# Rho-associated protein kinase (Rok), Drosophila melanogaster [Q9VXE3]

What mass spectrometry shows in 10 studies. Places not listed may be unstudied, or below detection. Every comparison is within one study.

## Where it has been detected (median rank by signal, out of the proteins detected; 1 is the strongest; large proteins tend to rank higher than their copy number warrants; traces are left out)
• S2R+ cells  rank 580 of 4200 (1 study)
• testis  rank 1700 of 5700 (1 study)
• prepupa  rank 2300 of 6900 (1 study)
• head  rank 2300 of 5300 (3 studies, 1400 to 3600)
• larva  rank 2400 of 5100 (2 studies, 1800 to 3000)

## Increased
• P. entomophila infection (16 h) vs uninfected — dissected guts of adult female Drosophila melanogaster — 1.8x (n=5)
• salm knockdown vs wild type — indirect flight muscles of adult Drosophila melanogaster — 1.6x (n=2)

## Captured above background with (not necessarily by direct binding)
• MIM-Emerald pull-down vs yw control pull-down — anti-GFP pull-downs from salivary glands of third instar Drosophila melanogaster larvae — 4.2x (n=4)